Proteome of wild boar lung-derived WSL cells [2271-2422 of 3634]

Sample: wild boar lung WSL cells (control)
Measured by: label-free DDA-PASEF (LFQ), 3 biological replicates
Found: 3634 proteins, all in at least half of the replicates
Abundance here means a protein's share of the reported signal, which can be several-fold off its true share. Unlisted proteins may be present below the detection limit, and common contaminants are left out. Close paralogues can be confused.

| id | protein name | abundance (ppm) |
| --- | --- | --- |
| ENSSSCP00000035103 | ENSSSCG00000016090 spermatosis associated serine rich 2 like - VGNC Symbol VGNC:96047 | 62 |
| ENSSSCP00000036346 | ENSSSCG00000013729 glutaryl-CoA dehydrogenase - VGNC Symbol VGNC:88381 | 62 |
| ENSSSCP00000048848 | ENSSSCG00000006054 ATPase H+ transporting V1 subunit C1 - VGNC Symbol VGNC:85672 | 62 |
| ENSSSCP00000066698 | ENSSSCG00000013775 adhesion G protein-coupled receptor E5 - VGNC Symbol VGNC:85125 | 62 |
| ENSSSCP00000003089 | ENSSSCG00000002869 LSM14A mRNA processing body assembly factor - VGNC Symbol VGNC:89872 | 61 |
| ENSSSCP00000054056 | ENSSSCG00000011867 myosin light chain kinase - HGNC:7590 | 61 |
| ENSSSCP00000053477 | ENSSSCG00000037869 NADH:ubiquinone oxidoreductase subunit A5 - HGNC:7688 | 61 |
| ENSSSCP00000031496 | ENSSSCG00000012934 copper chaperone for superoxide dismutase - VGNC Symbol VGNC:86376 | 61 |
| ENSSSCP00000004438 | ENSSSCG00000004105 nucleoporin 43 - VGNC Symbol VGNC:90982 | 61 |
| ENSSSCP00000025302 | ENSSSCG00000008870 guanylate cyclase 1 soluble subunit beta 1 - VGNC Symbol VGNC:88752 | 61 |
| ENSSSCP00000046620 | ENSSSCG00000036560 pro-apoptotic WT1 regulator - VGNC Symbol VGNC:91191 | 61 |
| ENSSSCP00000046783 | ENSSSCG00000010274 sphingosine-1-phosphate lyase 1 - VGNC Symbol VGNC:92797 | 61 |
| ENSSSCP00000038628 | ENSSSCG00000001892 secretory carrier membrane protein 2 - VGNC Symbol VGNC:92606 | 61 |
| ENSSSCP00000052655 | ENSSSCG00000032726 splicing regulatory glutamic acid and lysine rich protein 1 - VGNC Symbol VGNC:93451 | 61 |
| ENSSSCP00000047528 | ENSSSCG00000015602 integrator complex subunit 7 - VGNC Symbol VGNC:89167 | 61 |
| ENSSSCP00000033466 | ENSSSCG00000009010 ADP ribosylation factor interacting protein 1 - VGNC Symbol VGNC:85453 | 61 |
| ENSSSCP00000037424 | ENSSSCG00000010520 MMS19 homolog cytosolic iron-sulfur assembly component - VGNC Symbol VGNC:90283 | 61 |
| ENSSSCP00000009389 | ENSSSCG00000008808 glucosamine-6-phosphate deaminase 2 - VGNC Symbol VGNC:88545 | 60 |
| ENSSSCP00000058095 | ENSSSCG00000004225 TPD52 like 1 - VGNC Symbol VGNC:94334 | 60 |
| ENSSSCP00000045377 | ENSSSCG00000002404 serine palmitoyltransferase long chain base subunit 2 - VGNC Symbol VGNC:93440 | 60 |
| ENSSSCP00000050063 | ENSSSCG00000033876 RAB35 member RAS onco family - VGNC Symbol VGNC:98259 | 60 |
| ENSSSCP00000060535 | ENSSSCG00000004371 crystallin beta-gamma domain containing 1 - VGNC Symbol VGNC:87018 | 60 |
| ENSSSCP00000069012 | ENSSSCG00000036328 developmentally regulated GTP binding protein 2 - VGNC Symbol VGNC:87449 | 60 |
| ENSSSCP00000010328 | ENSSSCG00000009671 PDZ binding kinase - VGNC Symbol VGNC:91200 | 60 |
| ENSSSCP00000022290 | ENSSSCG00000025653 THO complex 1 - VGNC Symbol VGNC:93956 | 60 |
| ENSSSCP00000064731 | ENSSSCG00000028949 nucleoporin 35 - VGNC Symbol VGNC:96229 | 60 |
| ENSSSCP00000034459 | ENSSSCG00000006955 gasdermin D - VGNC Symbol VGNC:88718 | 60 |
| ENSSSCP00000064591 | ENSSSCG00000016988 endoplasmic reticulum-golgi intermediate compartment 1 - VGNC Symbol VGNC:87770 | 60 |
| ENSSSCP00000058852 | ENSSSCG00000031781 proteasome 20S subunit beta 10 - VGNC Symbol VGNC:98223 | 60 |
| ENSSSCP00000069681 | ENSSSCG00000004394 ribosome production factor 2 homolog - VGNC Symbol VGNC:92422 | 60 |
| ENSSSCP00000059201 | ENSSSCG00000037197 BAG cochaperone 5 - VGNC Symbol VGNC:85746 | 60 |
| ENSSSCP00000003900 | ENSSSCG00000003596 small nuclear ribonucleoprotein U5 subunit 40 - VGNC Symbol VGNC:93294 | 60 |
| ENSSSCP00000036701 | ENSSSCG00000013061 EMAP like 3 - VGNC Symbol VGNC:87684 | 60 |
| ENSSSCP00000004756 | ENSSSCG00000004408 sphingomyelin phosphodiesterase 2 - VGNC Symbol VGNC:93262 | 60 |
| ENSSSCP00000062048 | ENSSSCG00000012965 DR1 associated protein 1 - VGNC Symbol VGNC:87438 | 60 |
| ENSSSCP00000000486 | ENSSSCG00000000457 ubiquitin specific peptidase 15 - VGNC Symbol VGNC:94748 | 59 |
| ENSSSCP00000056397 | ENSSSCG00000004832 ubiquitin protein ligase E3A - VGNC Symbol VGNC:94652 | 59 |
| ENSSSCP00000051855 | ENSSSCG00000028123 VPS26 retromer complex component B - NCBI gene (formerly Entrezgene) 100192441 | 59 |
| ENSSSCP00000033746 | ENSSSCG00000033291 phosphatidylinositol-5-phosphate 4-kinase type 2 beta - VGNC Symbol VGNC:91454 | 59 |
| ENSSSCP00000039211 | ENSSSCG00000014818 StAR related lipid transfer domain containing 10 - VGNC Symbol VGNC:93530 | 59 |
| ENSSSCP00000010819 | ENSSSCG00000010145 HEAT repeat containing 1 - VGNC Symbol VGNC:88825 | 59 |
| ENSSSCP00000024031 | ENSSSCG00000022496 serine/threonine kinase 39 - VGNC Symbol VGNC:98348 | 59 |
| ENSSSCP00000030900 | ENSSSCG00000012403 O-linked N-acetylglucosamine (GlcNAc) transferase - NCBI gene (formerly Entrezgene) 664652 | 59 |
| ENSSSCP00000023119 | ENSSSCG00000029633 ubiquitin specific peptidase 24 - VGNC Symbol VGNC:94754 | 59 |
| ENSSSCP00000062905 | ENSSSCG00000024927 syntaxin 12 - VGNC Symbol VGNC:93586 | 59 |
| ENSSSCP00000069295 | ENSSSCG00000022442 PAF1 homolog Paf1/RNA polymerase II complex component - VGNC Symbol VGNC:91150 | 59 |
| ENSSSCP00000013959 | ENSSSCG00000013125 oxysterol binding protein - VGNC Symbol VGNC:91066 | 59 |
| ENSSSCP00000018724 | ENSSSCG00000017670 ribosomal protein S6 kinase B1 - VGNC Symbol VGNC:99037 | 59 |
| ENSSSCP00000031543 | ENSSSCG00000037399 descr. not available | 59 |
| ENSSSCP00000017946 | ENSSSCG00000016938 importin 11 - VGNC Symbol VGNC:89176 | 59 |
| ENSSSCP00000055718 | ENSSSCG00000034746 calpain 8 - VGNC Symbol VGNC:95631 | 59 |
| ENSSSCP00000027060 | ENSSSCG00000021333 p21 (RAC1) activated kinase 4 - VGNC Symbol VGNC:98526 | 59 |
| ENSSSCP00000017111 | ENSSSCG00000032311 of 2 Hsap:ribulose-5-phosphate-3-epimerase - HGNC:10293 | 59 |
| ENSSSCP00000000849 | ENSSSCG00000000799 interleukin 1 receptor associated kinase 4 - VGNC Symbol VGNC:89202 | 59 |
| ENSSSCP00000073215 | ENSSSCG00000001571 mitochondrial carrier 1 - NCBI gene (formerly Entrezgene) 100152609 | 59 |
| ENSSSCP00000069553 | ENSSSCG00000009929 transient receptor potential cation channel subfamily V member 4 - VGNC Symbol VGNC:94476 | 59 |
| ENSSSCP00000016270 | ENSSSCG00000015343 meiosis regulator for oocyte development - VGNC Symbol VGNC:90234 | 58 |
| ENSSSCP00000063056 | ENSSSCG00000003128 DNA ligase 1 - VGNC Symbol VGNC:89720 | 58 |
| ENSSSCP00000071978 | ENSSSCG00000024916 DEAH-box helicase 36 - VGNC Symbol VGNC:87292 | 58 |
| ENSSSCP00000044457 | ENSSSCG00000011309 kinesin family member 15 - VGNC Symbol VGNC:89456 | 58 |
| ENSSSCP00000026744 | ENSSSCG00000026706 phosphatidylinositol glycan anchor biosynthesis class S - VGNC Symbol VGNC:91429 | 58 |
| ENSSSCP00000060761 | ENSSSCG00000009551 Rho guanine nucleotide exchange factor 7 - VGNC Symbol VGNC:85503 | 58 |
| ENSSSCP00000065979 | ENSSSCG00000010692 WD repeat domain 11 - VGNC Symbol VGNC:94906 | 58 |
| ENSSSCP00000035456 | ENSSSCG00000029478 cullin 4B - HGNC:2555 | 58 |
| ENSSSCP00000063868 | ENSSSCG00000025363 sorting nexin 17 - VGNC Symbol VGNC:93309 | 58 |
| ENSSSCP00000018389 | ENSSSCG00000017355 granulin - VGNC Symbol VGNC:88706 | 58 |
| ENSSSCP00000025056 | ENSSSCG00000027166 BICD cargo adaptor 2 - VGNC Symbol VGNC:85819 | 58 |
| ENSSSCP00000003918 | ENSSSCG00000003613 histone deacetylase 1 - VGNC Symbol VGNC:88810 | 58 |
| ENSSSCP00000069936 | ENSSSCG00000022616 decapping mRNA 1A - VGNC Symbol VGNC:97960 | 58 |
| ENSSSCP00000057985 | ENSSSCG00000007160 DDRGK domain containing 1 - NCBI gene (formerly Entrezgene) 100155894 | 58 |
| ENSSSCP00000054858 | ENSSSCG00000004587 myosin IE - VGNC Symbol VGNC:90528 | 58 |
| ENSSSCP00000010179 | ENSSSCG00000009532 protein O-glucosyltransferase 2 - VGNC Symbol VGNC:91624 | 58 |
| ENSSSCP00000005302 | ENSSSCG00000004927 caseinolytic mitochondrial matrix peptidase chaperone subunit X - VGNC Symbol VGNC:86780 | 58 |
| ENSSSCP00000009520 | ENSSSCG00000008924 ubiquitin like modifier activating enzyme 6 - VGNC Symbol VGNC:94630 | 58 |
| ENSSSCP00000074472 | ENSSSCG00000007855 RNA exonuclease 5 - VGNC Symbol VGNC:92230 | 58 |
| ENSSSCP00000012616 | ENSSSCG00000011845 phosphate cytidylyltransferase 1 choline alpha - HGNC:8754 | 58 |
| ENSSSCP00000067531 | ENSSSCG00000004484 collagen type XII alpha 1 chain - VGNC Symbol VGNC:86864 | 58 |
| ENSSSCP00000010275 | ENSSSCG00000009625 PDZ and LIM domain 2 - VGNC Symbol VGNC:91282 | 58 |
| ENSSSCP00000004102 | ENSSSCG00000003792 of 1 Hsap:leucine rich repeat containing 40 - HGNC:26004 | 57 |
| ENSSSCP00000048016 | ENSSSCG00000033526 BAG cochaperone 2 - VGNC Symbol VGNC:85744 | 57 |
| ENSSSCP00000017198 | ENSSSCG00000016234 cullin 3 - VGNC Symbol VGNC:96091 | 57 |
| ENSSSCP00000046412 | ENSSSCG00000005389 testis expressed 10 - VGNC Symbol VGNC:98364 | 57 |
| ENSSSCP00000033620 | ENSSSCG00000007109 5-3 exoribonuclease 2 - VGNC Symbol VGNC:95571 | 57 |
| ENSSSCP00000027024 | ENSSSCG00000030535 sorting nexin 9 - VGNC Symbol VGNC:93326 | 57 |
| ENSSSCP00000012325 | ENSSSCG00000011565 BRICK1 subunit of SCAR/WAVE actin nucleating complex - VGNC Symbol VGNC:85884 | 57 |
| ENSSSCP00000044984 | ENSSSCG00000011689 procollagen-lysine 2-oxoglutarate 5-dioxygenase 2 - VGNC Symbol VGNC:91567 | 57 |
| ENSSSCP00000044915 | ENSSSCG00000031123 peptidylprolyl isomerase G - VGNC Symbol VGNC:98214 | 57 |
| ENSSSCP00000031216 | ENSSSCG00000014579 transmembrane protein 41B - VGNC Symbol VGNC:94179 | 57 |
| ENSSSCP00000018097 | ENSSSCG00000017082 secreted protein acidic and cysteine rich - VGNC Symbol VGNC:98332 | 57 |
| ENSSSCP00000014810 | ENSSSCG00000013930 ATPase 13A1 - VGNC Symbol VGNC:85637 | 57 |
| ENSSSCP00000059217 | ENSSSCG00000003589 serine and arginine rich splicing factor 4 - NCBI gene (formerly Entrezgene) 768101 | 57 |
| ENSSSCP00000018219 | ENSSSCG00000017196 mitochondrial ribosomal protein L38 - VGNC Symbol VGNC:90363 | 57 |
| ENSSSCP00000002337 | ENSSSCG00000002138 O-sialoglycoprotein endopeptidase - VGNC Symbol VGNC:91078 | 57 |
| ENSSSCP00000021188 | ENSSSCG00000007337 catenin beta like 1 - VGNC Symbol VGNC:95688 | 57 |
| ENSSSCP00000017132 | ENSSSCG00000016174 fibronectin 1 - VGNC Symbol VGNC:96305 | 57 |
| ENSSSCP00000026898 | ENSSSCG00000023599 translocase of inner mitochondrial membrane 8 homolog B - VGNC Symbol VGNC:93993 | 57 |
| ENSSSCP00000052906 | ENSSSCG00000010171 translin associated factor X - VGNC Symbol VGNC:103075 | 57 |
| ENSSSCP00000014357 | ENSSSCG00000013508 SH3 domain containing GRB2 like 1 endophilin A2 - VGNC Symbol VGNC:92823 | 57 |
| ENSSSCP00000007334 | ENSSSCG00000006879 polypyrimidine tract binding protein 2 - VGNC Symbol VGNC:91937 | 57 |
| ENSSSCP00000066487 | ENSSSCG00000013402 ubiquitin specific peptidase 47 - VGNC Symbol VGNC:94769 | 57 |
| ENSSSCP00000018801 | ENSSSCG00000017745 UTP6 small subunit processome component - HGNC:18279 | 57 |
| ENSSSCP00000013059 | ENSSSCG00000012271 RNA binding motif protein 10 - VGNC Symbol VGNC:92144 | 56 |
| ENSSSCP00000063284 | ENSSSCG00000000764 haloacid dehalogenase like hydrolase domain containing 5 - VGNC Symbol VGNC:88823 | 56 |
| ENSSSCP00000036456 | ENSSSCG00000033602 ubiquitin conjugating enzyme E2 K - VGNC Symbol VGNC:94646 | 56 |
| ENSSSCP00000024175 | ENSSSCG00000027176 SAC1 like phosphatidylinositide phosphatase - VGNC Symbol VGNC:92557 | 56 |
| ENSSSCP00000064099 | ENSSSCG00000008559 transmembrane protein 214 - VGNC Symbol VGNC:94139 | 56 |
| ENSSSCP00000056085 | ENSSSCG00000035585 of 1 Hsap:tankyrase 1 binding protein 1 - HGNC:19081 | 56 |
| ENSSSCP00000051365 | ENSSSCG00000034230 ring-box 1 - HGNC:9928 | 56 |
| ENSSSCP00000055295 | ENSSSCG00000023191 lysophospholipase 2 - VGNC Symbol VGNC:89914 | 56 |
| ENSSSCP00000072148 | ENSSSCG00000022417 HNF1 homeobox B - NCBI gene (formerly Entrezgene) 397002 | 56 |
| ENSSSCP00000034710 | ENSSSCG00000015391 carnitine O-octanoyltransferase - VGNC Symbol VGNC:87002 | 56 |
| ENSSSCP00000028848 | ENSSSCG00000022942 PHD finger protein 6 - VGNC Symbol VGNC:91389 | 56 |
| ENSSSCP00000024198 | ENSSSCG00000024598 protein kinase AMP-activated catalytic subunit alpha 1 - VGNC Symbol VGNC:91797 | 56 |
| ENSSSCP00000033210 | ENSSSCG00000036812 myosin phosphatase Rho interacting protein - VGNC Symbol VGNC:99015 | 56 |
| ENSSSCP00000070471 | ENSSSCG00000004943 mitogen-activated protein kinase kinase 1 - VGNC Symbol VGNC:103121 | 56 |
| ENSSSCP00000064995 | ENSSSCG00000011491 THO complex 7 - VGNC Symbol VGNC:93960 | 56 |
| ENSSSCP00000022166 | ENSSSCG00000027857 Dmx like 1 - VGNC Symbol VGNC:87359 | 56 |
| ENSSSCP00000071891 | ENSSSCG00000014450 treacle ribosome biosis factor 1 - VGNC Symbol VGNC:93831 | 56 |
| ENSSSCP00000017173 | ENSSSCG00000016210 ATP binding cassette subfamily B member 6 (Langereis blood group) - HGNC:47 | 56 |
| ENSSSCP00000057689 | ENSSSCG00000037468 glucosamine (UDP-N-acetyl)-2-epimerase/N-acetylmannosamine kinase - VGNC Symbol VGNC:103101 | 56 |
| ENSSSCP00000010183 | ENSSSCG00000009536 arginine and glutamate rich 1 - VGNC Symbol VGNC:85456 | 56 |
| ENSSSCP00000073386 | ENSSSCG00000003264 CCR4-NOT transcription complex subunit 3 - VGNC Symbol VGNC:86835 | 56 |
| ENSSSCP00000042528 | ENSSSCG00000014372 IK cytokine - VGNC Symbol VGNC:89070 | 56 |
| ENSSSCP00000002836 | ENSSSCG00000002627 glutathione S-transferase alpha 4 - NCBI gene (formerly Entrezgene) 100152951 | 56 |
| ENSSSCP00000057219 | ENSSSCG00000000036 protein kinase C and casein kinase substrate in neurons 2 - VGNC Symbol VGNC:91143 | 56 |
| ENSSSCP00000062360 | ENSSSCG00000003352 of 2 Hsap:cyclin dependent kinase 11A - HGNC:1730 | 56 |
| ENSSSCP00000061880 | ENSSSCG00000013245 ADP ribosylation factor GTPase activating protein 2 - VGNC Symbol VGNC:85449 | 56 |
| ENSSSCP00000000282 | ENSSSCG00000000267 MYG1 exonuclease - VGNC Symbol VGNC:90509 | 56 |
| ENSSSCP00000007629 | ENSSSCG00000007167 VPS16 core subunit of CORVET and HOPS complexes - VGNC Symbol VGNC:95621 | 56 |
| ENSSSCP00000006118 | ENSSSCG00000005711 nucleoporin 214 - VGNC Symbol VGNC:90979 | 55 |
| ENSSSCP00000025754 | ENSSSCG00000027659 alpha-L-fucosidase 1 - VGNC Symbol VGNC:88262 | 55 |
| ENSSSCP00000055753 | ENSSSCG00000040743 mannose-6-phosphate receptor cation dependent - VGNC Symbol VGNC:89931 | 55 |
| ENSSSCP00000026203 | ENSSSCG00000024018 solute carrier family 16 member 3 - VGNC Symbol VGNC:92943 | 55 |
| ENSSSCP00000026225 | ENSSSCG00000016907 DExH-box helicase 29 - VGNC Symbol VGNC:87288 | 55 |
| ENSSSCP00000057894 | ENSSSCG00000034173 GID complex subunit 8 homolog - VGNC Symbol VGNC:95674 | 55 |
| ENSSSCP00000057975 | ENSSSCG00000036321 TNFRSF1A associated via death domain - VGNC Symbol VGNC:94357 | 55 |
| ENSSSCP00000002662 | ENSSSCG00000002460 of 1 Hsap:novel protein | 55 |
| ENSSSCP00000009118 | ENSSSCG00000008553 prolactin regulatory element binding - VGNC Symbol VGNC:91786 | 55 |
| ENSSSCP00000041520 | ENSSSCG00000003591 pumilio RNA binding family member 1 - VGNC Symbol VGNC:92001 | 55 |
| ENSSSCP00000052316 | ENSSSCG00000016971 methylcrotonoyl-CoA carboxylase 2 - VGNC Symbol VGNC:90064 | 55 |
| ENSSSCP00000009267 | ENSSSCG00000008693 NOP14 nucleolar protein - VGNC Symbol VGNC:90820 | 55 |
| ENSSSCP00000044599 | ENSSSCG00000031631 G protein nucleolar 2 - VGNC Symbol VGNC:88539 | 55 |
| ENSSSCP00000070164 | ENSSSCG00000012837 chitinase domain containing 1 - VGNC Symbol VGNC:86644 | 55 |
| ENSSSCP00000010926 | ENSSSCG00000010248 kinesin family binding protein - VGNC Symbol VGNC:89476 | 55 |
| ENSSSCP00000026422 | ENSSSCG00000022081 pleckstrin homology like domain family B member 2 - VGNC Symbol VGNC:91399 | 55 |
| ENSSSCP00000038524 | ENSSSCG00000010863 AT-hook containing transcription factor 1 - VGNC Symbol VGNC:96050 | 55 |
| ENSSSCP00000065714 | ENSSSCG00000029183 SEC11 homolog A signal peptidase complex subunit - HGNC:17718 | 55 |
| ENSSSCP00000034338 | ENSSSCG00000007287 glutathione synthetase - VGNC Symbol VGNC:96338 | 55 |
| ENSSSCP00000035914 | ENSSSCG00000003983 small ArfGAP2 - VGNC Symbol VGNC:93224 | 55 |
| ENSSSCP00000020127 | ENSSSCG00000027124 of 1 Hsap:transmembrane protein 119 - HGNC:27884 | 55 |
| ENSSSCP00000048581 | ENSSSCG00000020878 heteroous nuclear ribonucleoprotein L like - VGNC Symbol VGNC:88923 | 55 |
| ENSSSCP00000065587 | ENSSSCG00000010542 cutC copper transporter - VGNC Symbol VGNC:87092 | 54 |